## Vitis vinifera VIT_13s0156g00180 (Citrate synthase) [D7TNT9]

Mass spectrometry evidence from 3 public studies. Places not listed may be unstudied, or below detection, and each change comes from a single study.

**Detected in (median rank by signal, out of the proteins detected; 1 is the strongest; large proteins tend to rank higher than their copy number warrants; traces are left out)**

• berry skin (Vitis vinifera with Vitis labrusca) [no. 110 of 820 (1 study)]
• berry skin [no. 150 of 1000 (1 study)]
• berry skin (Vitis vinifera with Vitis berlandieri with Vitis riparia) [no. 180 of 1000 (1 study)]
• young leaf (Vitis vinifera with Grapevine red blotch virus) [no. 440 of 2400 (1 study)]
• young leaf [no. 470 of 2400 (1 study)]
• leaf [no. 710 of 2900 (1 study)]
• leaf petiole (Vitis vinifera with Grapevine red blotch virus) [no. 920 of 4000 (1 study)]
• leaf (Vitis vinifera with Grapevine red blotch virus) [no. 800 of 3000 (1 study)]
• leaf petiole [no. 1000 of 3900 (1 study)]
• berry mesocarp [no. 650 of 1400 (1 study)]

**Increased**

• veraison vs pre-veraison, in berry mesocarp of Niagara Rosada grapevine: 1.6-fold (n=3)
• post-veraison vs pre-veraison, in berry mesocarp of Niagara Rosada grapevine: 2.1-fold (n=3)